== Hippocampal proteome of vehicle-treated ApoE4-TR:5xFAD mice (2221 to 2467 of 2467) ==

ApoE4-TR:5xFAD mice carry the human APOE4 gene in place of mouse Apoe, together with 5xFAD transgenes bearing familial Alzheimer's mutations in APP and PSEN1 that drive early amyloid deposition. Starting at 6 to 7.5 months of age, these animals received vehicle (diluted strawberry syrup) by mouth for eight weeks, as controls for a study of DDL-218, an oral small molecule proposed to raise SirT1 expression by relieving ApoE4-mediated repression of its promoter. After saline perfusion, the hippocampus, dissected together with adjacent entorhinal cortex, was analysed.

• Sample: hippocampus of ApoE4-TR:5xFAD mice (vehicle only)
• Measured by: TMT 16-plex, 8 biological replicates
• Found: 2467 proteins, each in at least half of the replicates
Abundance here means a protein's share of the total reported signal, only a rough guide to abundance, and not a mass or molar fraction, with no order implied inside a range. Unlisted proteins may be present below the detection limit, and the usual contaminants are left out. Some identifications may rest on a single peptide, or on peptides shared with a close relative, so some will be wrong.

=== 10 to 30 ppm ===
gene name,name
Aasdhppt,L-aminoadipate-semialdehyde dehydrogenase-phosphopantetheinyl transferase
Aatk,"Isoform of Q80YE4, Serine/threonine-protein kinase LMTK1"
Abcb1b,ATP-dependent translocase ABCB1
Acbd6,Acyl-CoA-binding domain-containing protein 6
Actbl2,Beta-actin-like protein 2
Agpat3,1-acyl-sn-glycerol-3-phosphate acyltransferase gamma
Agtpbp1,Cytosolic carboxypeptidase 1
Ahnak,AHNAK nucleoprotein (desmoyokin)
Alg11,"GDP-Man:Man(3)GlcNAc(2)-PP-Dol alpha-1,2-mannosyltransferase"
Alyref,THO complex subunit 4
Anxa2,Annexin A2
Anxa4,Annexin A4
Ap3s1,AP-3 complex subunit sigma-1
Arfip1,Arfaptin-1
Arhgef4,"Isoform of Q7TNR9, Rho guanine nucleotide exchange factor 4"
Atad3a,ATPase family AAA domain-containing protein 3A
Atg9a,"Isoform of Q68FE2, Autophagy-related protein 9"
Becn1,Beclin-1
Bltp3b,Bridge-like lipid transfer protein family member 3B
Bsdc1,BSD domain-containing protein 1
Btbd17,BTB/POZ domain-containing protein 17
Cacnb1,"Isoform of Q8R3Z5, Voltage-dependent L-type calcium channel subunit beta-1"
Calcoco1,Calcium-binding and coiled-coil domain-containing protein 1
Camk1,Calcium/calmodulin-dependent protein kinase type 1
Camsap3,Calmodulin-regulated spectrin-associated protein 3
Cars2,"Isoform of Q8BYM8, MCG11180, isoform CRA_a"
Cdc37,Hsp90 co-chaperone Cdc37
Cdh13,Cadherin-13
Cdkn2aip,CDKN2A-interacting protein
Ces1b,Carboxylic ester hydrolase
Cfl2,Cofilin-2
Cherp,"Isoform of Q8CGZ0, Calcium homeostasis endoplasmic reticulum protein"
Chp1,Calcineurin B homologous protein 1
Cit,"Isoform of P49025, Citron Rho-interacting kinase"
Clcn5,H(+)/Cl(-) exchange transporter 5
Clint1,"Isoform of Q99KN9, Clathrin interactor 1"
Cnnm1,"Isoform of Q0GA42, Metal transporter CNNM1"
Cnot1,CCR4-NOT transcription complex subunit 1
Coa7,Cytochrome c oxidase assembly factor 7
Cpne5,Copine-5
Csad,Cysteine sulfinic acid decarboxylase
Csmd2,CUB and Sushi multiple domains 2
Ctdp1,RNA polymerase II subunit A C-terminal domain phosphatase
Cyb5b,Cytochrome b5 type B
Cygb,Cytoglobin
Cyth1,"Isoform of Q9QX11, Cytohesin-1"
Dap3,"Isoform of Q9ER88, 28S ribosomal protein S29, mitochondrial"
Dcakd,Dephospho-CoA kinase domain-containing protein
Ddhd1,"Isoform of Q80YA3, Phospholipase DDHD1"
Ddx42,ATP-dependent RNA helicase DDX42
Ddx50,ATP-dependent RNA helicase DDX50
Dgkz,"Isoform of Q80UP3, Diacylglycerol kinase"
Dglucy,"Isoform of Q8BH86, D-glutamate cyclase, mitochondrial"
Dip2a,"Isoform of Q8BWT5, Disco-interacting protein 2 homolog A"
Dis3l2,DIS3-like exonuclease 2
Dnajb1,DnaJ homolog subfamily B member 1
Dnajb4,DnaJ homolog subfamily B member 4
Ech1,"Delta(3,5)-Delta(2,4)-dienoyl-CoA isomerase, mitochondrial"
Eipr1,EARP and GARP complex-interacting protein 1
Endog,"Endonuclease G, mitochondrial"
Enpp2,Autotaxin
Entpd2,Ectonucleoside triphosphate diphosphohydrolase 2
Ergic1,Endoplasmic reticulum-Golgi intermediate compartment protein 1
Ethe1,"Persulfide dioxygenase ETHE1, mitochondrial"
Evl,Ena/VASP-like protein
Ewsr1,"Isoform of Q61545, RNA-binding protein EWS"
Exosc4,Exosome complex component RRP41
FAM120A,Constitutive coactivator of PPAR-gamma-like protein 1
Fbxo31,F-box only protein 31
Fgf1,Fibroblast growth factor 1
Fxyd7,FXYD domain-containing ion transport regulator 7
Gabpa,GA-binding protein alpha chain
Gabrb3,"Isoform of P63080, Gamma-aminobutyric acid receptor subunit beta-3"
Gadd45gip1,Large ribosomal subunit protein mL64
Gatm,"Glycine amidinotransferase, mitochondrial"
Gbe1,"Isoform of Q9D6Y9, 1,4-alpha-glucan-branching enzyme"
Ggact,Gamma-glutamylaminecyclotransferase
Gm11639,Predicted gene 11639
Gnpda2,Glucosamine-6-phosphate deaminase 2
Golga3,"Isoform of P55937, Golgin subfamily A member 3"
Gpr37l1,G-protein coupled receptor 37-like 1
Gucy1a2,"Guanylate cyclase 1, soluble, alpha 2"
Gusb,Beta-glucuronidase
Hapln4,Hyaluronan and proteoglycan link protein 4
Hectd1,E3 ubiquitin-protein ligase HECTD1
Hibadh,"3-hydroxyisobutyrate dehydrogenase, mitochondrial"
Hnrnpr,Heterogeneous nuclear ribonucleoprotein R
Ipo11,Importin-11
Katnb1,Katanin p80 WD40 repeat-containing subunit B1
Kiaa1549,UPF0606 protein KIAA1549
Kifc2,"Isoform of O08672, Kinesin-like protein"
Lactb,"Serine beta-lactamase-like protein LACTB, mitochondrial"
Lactb2,Endoribonuclease LACTB2
Lamtor1,Ragulator complex protein LAMTOR1
Man2c1,Alpha-mannosidase 2C1
Mapk4,Mitogen-activated protein kinase 4
Mapk9,Mitogen-activated protein kinase 9
Mlc1,"Isoform of Q8VHK5, Membrane protein MLC1"
Mlycd,"Malonyl-CoA decarboxylase, mitochondrial"
Mob1b,"Isoform of Q8BPB0, MOB kinase activator 1B"
Mogs,Mannosyl-oligosaccharide glucosidase
Mpi,Mannose-6-phosphate isomerase
Mpv17,"Isoform of P19258, Mpv17 transgene, kidney disease mutant, isoform CRA_b"
Mrpl17,Large ribosomal subunit protein bL17m
Mrpl37,Large ribosomal subunit protein mL37
Mrpl4,Large ribosomal subunit protein uL4m
Mtmr12,Myotubularin-related protein 12
Myef2,Myelin expression factor 2
Myh11,"Isoform of O08638, Myosin-11"
Naa25,"N-alpha-acetyltransferase 25, NatB auxiliary subunit"
Nagk,"Isoform of Q9QZ08, N-acetyl-D-glucosamine kinase"
Ncald,Neurocalcin-delta
Nedd4l,E3 ubiquitin-protein ligase NEDD4-like
Nrp2,Neuropilin-2
Ntrk3,"Isoform of Q6VNS1, Tyrosine-protein kinase receptor"
Nubpl,Iron-sulfur cluster transfer protein NUBPL
Nudt16l1,Tudor-interacting repair regulator protein
Nudt5,ADP-sugar pyrophosphatase
Nup35,Nucleoporin NUP35
Olfm2,"Isoform of Q8BM13, Noelin-2"
Opa3,Optic atrophy 3 protein homolog
Osbpl1a,Oxysterol-binding protein-related protein 1
Osbpl6,"Isoform of Q8BXR9, Oxysterol-binding protein"
Pacs2,"Isoform of Q3V3Q7, Phosphofurin acidic cluster sorting protein 2"
Pex14,Peroxisomal membrane protein PEX14
Pfdn2,Prefoldin subunit 2
Pgs1,"CDP-diacylglycerol--glycerol-3-phosphate 3-phosphatidyltransferase, mitochondrial"
Pik3c3,Phosphatidylinositol 3-kinase catalytic subunit type 3
Plcd1,"Isoform of Q8R3B1, Phosphoinositide phospholipase C"
Pnp,Purine nucleoside phosphorylase
Ppat,Amidophosphoribosyltransferase
Ppm1g,Protein phosphatase 1G
Ppp6r3,"Isoform of Q922D4, SAPS domain family, member 3, isoform CRA_c"
Prcc,Papillary Renal Cell carcinoma (Translocation-associated)
Prkar1b,cAMP-dependent protein kinase type I-beta regulatory subunit
Prkg1,cGMP-dependent protein kinase 1
Prkra,Interferon-inducible double-stranded RNA-dependent protein kinase activator A
Prrc2c,Protein PRRC2C
Ptn,Pleiotrophin
Ptpn5,Tyrosine-protein phosphatase non-receptor type 5
Ptprt,Receptor-type tyrosine-protein phosphatase T
Q91V76,Ester hydrolase C11orf54 homolog
Ralgapb,"Isoform of Q8BQZ4, Ral GTPase-activating protein subunit beta"
Raly,RNA-binding protein Raly
Rasgrf2,Ras-specific guanine nucleotide-releasing factor 2
Rbbp4,Histone-binding protein RBBP4
Rcan1,Calcipressin-1
Rcn2,Reticulocalbin-2
Rnmt,mRNA cap guanine-N(7) methyltransferase
Rpl31,Large ribosomal subunit protein eL31
Rprd1a,Regulation of nuclear pre-mRNA domain-containing protein 1A
Rps20,Small ribosomal subunit protein uS10
Rrbp1,Ribosome-binding protein 1
Rufy1,RUN and FYVE domain-containing protein 1
S100a16,Protein S100-A16
Sacs,"Isoform of Q9JLC8, Sacsin"
Sarm1,NAD(+) hydrolase SARM1
Sart3,"Spliceosome associated factor 3, U4/U6 recycling protein"
Sec63,Translocation protein SEC63 homolog
Serpina1a,"Isoform of P07758, Alpha-1-antitrypsin 1-1"
Serpina3k,Serine protease inhibitor A3K
Sez6l2,Seizure 6-like protein 2
Shank2,"Isoform of Q80Z38, SH3 and multiple ankyrin repeat domains protein 2"
Sirt3,NAD-dependent protein deacetylase sirtuin-3
Sirt5,"Isoform of Q8K2C6, NAD-dependent protein deacylase sirtuin-5, mitochondrial"
Skic8,Superkiller complex protein 8
Slc35a4,"Isoform of Q9D321, Probable UDP-sugar transporter protein SLC35A4"
Slc6a9,Sodium- and chloride-dependent glycine transporter 1
Slc7a14,Solute carrier family 7 member 14
Slc9a1,Sodium/hydrogen exchanger 1
Smarca1,"Isoform of Q6PGB8, Probable global transcription activator SNF2L1"
Smc1a,Structural maintenance of chromosomes protein 1A
Smcr8,Guanine nucleotide exchange protein SMCR8
Smg1,Serine/threonine-protein kinase SMG1
Sord,Sorbitol dehydrogenase
Spag9,C-Jun-amino-terminal kinase-interacting protein 4
Ssrp1,FACT complex subunit SSRP1
Stim2,"Isoform of P83093, Stromal interaction molecule 2"
Taok1,Serine/threonine-protein kinase TAO1
Tbl2,Transducin beta-like protein 2
Tgfbrap1,Transforming growth factor-beta receptor-associated protein 1
Thap11,THAP domain-containing protein 11
Tial1,Nucleolysin TIAR
Timm13,Mitochondrial import inner membrane translocase subunit Tim13
Tmem263,Transmembrane protein 263
Tmem38a,Trimeric intracellular cation channel type A
Tpmt,"Isoform of O55060, Thiopurine S-methyltransferase"
Trappc3,Trafficking protein particle complex subunit 3
Trhde,Thyrotropin-releasing hormone-degrading ectoenzyme
Tsc1,Hamartin
Ttc9,Tetratricopeptide repeat protein 9A
U2surp,U2 snRNP-associated SURP motif-containing protein
Uba5,Ubiquitin-like modifier-activating enzyme 5
Uchl3,Ubiquitin carboxyl-terminal hydrolase isozyme L3
Upf2,Regulator of nonsense transcripts 2
Uqcr10,Cytochrome b-c1 complex subunit 9
Usp11,Ubiquitin carboxyl-terminal hydrolase 11
Vps4b,Vacuolar protein sorting-associated protein 4B
Vwa8,von Willebrand factor A domain-containing protein 8
Wbp11,WW domain-binding protein 11
Wdr41,WD repeat-containing protein 41
Wdr48,WD repeat-containing protein 48
Xpnpep3,Xaa-Pro aminopeptidase 3
Xrn1,"Isoform of P97789, 5'-3' exoribonuclease 1"
Znf207,BUB3-interacting and GLEBS motif-containing protein ZNF207

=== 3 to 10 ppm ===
gene,name
0610012G03Rik,RIKEN cDNA 0610012G03 gene
Abcg2,"Isoform of Q7TMS5, ATP-binding cassette sub-family G member 2"
Abhd4,"Isoform of Q8VD66, Protein ABHD4"
Actl6b,Actin-like protein 6B
Afg1l,AFG1-like ATPase
Apc,Adenomatous polyposis coli protein
Arl6,ADP-ribosylation factor-like protein 6
Cab39l,Calcium-binding protein 39-like
Ccdc92,Coiled-coil domain-containing protein 92
Cep170,Centrosomal protein of 170 kDa
Cnnm2,Metal transporter CNNM2
Ears2,"Nondiscriminating glutamyl-tRNA synthetase EARS2, mitochondrial"
Epdr1,Mammalian ependymin-related protein 1
Gmpr2,GMP reductase 2
Iqsec3,IQ motif and SEC7 domain-containing protein 3
Kctd4,BTB/POZ domain-containing protein KCTD4
Lhpp,Phospholysine phosphohistidine inorganic pyrophosphate phosphatase
Luc7l2,Putative RNA-binding protein Luc7-like 2
Man2a2,Alpha-mannosidase 2x
Med12l,"Isoform of Q8BQM9, Mediator of RNA polymerase II transcription subunit 12-like protein"
Mia3,Transport and Golgi organization protein 1 homolog
Nadk2,"NAD kinase 2, mitochondrial"
Nisch,Nischarin
Nlrx1,NLR family member X1
Npepl1,Probable aminopeptidase NPEPL1
Nt5m,"5'(3')-deoxyribonucleotidase, mitochondrial"
Nup155,Nuclear pore complex protein Nup155
Ppp2r2c,Serine/threonine-protein phosphatase 2A 55 kDa regulatory subunit B gamma isoform
Ptms,Parathymosin
Ptprn,"Isoform of Q60673, Protein tyrosine phosphatase receptor type N"
Ptprn2,Receptor-type tyrosine-protein phosphatase N2
QNG1,Queuosine 5'-phosphate N-glycosylase/hydrolase
Rftn1,Raftlin
Rilpl1,RILP-like protein 1
Rmdn1,Regulator of microtubule dynamics protein 1
Rnf123,E3 ubiquitin-protein ligase RNF123
RO60,RNA-binding protein Ro60
Scfd2,Sec1 family domain-containing protein 2
Slc6a7,Sodium-dependent proline transporter
Stx8,Syntaxin-8
Vps13d,Vacuolar protein sorting 13D
Wdr91,WD repeat-containing protein 91